== SPBC1271.09 – Probable metabolite transport protein C1271.09 in Schizosaccharomyces pombe ==

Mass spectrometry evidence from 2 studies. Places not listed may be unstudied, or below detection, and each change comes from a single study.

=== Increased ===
- phosphate-free medium for 4 h vs before starvation [Schizosaccharomyces pombe whole-cell lysates]: 3.9×
- phosphate-free medium for 8 h vs before starvation [Schizosaccharomyces pombe whole-cell lysates]: 7.2×
- phosphate-free medium for 12 h vs before starvation [Schizosaccharomyces pombe whole-cell lysates]: 8.6×
- phosphate-free medium for 24 h vs before starvation [Schizosaccharomyces pombe whole-cell lysates]: 7.7×
- phosphate starvation for 12 h vs phosphate-replete medium [culture medium of Schizosaccharomyces pombe cells grown in defined synthetic medium for 12 h]: 11× (n=3)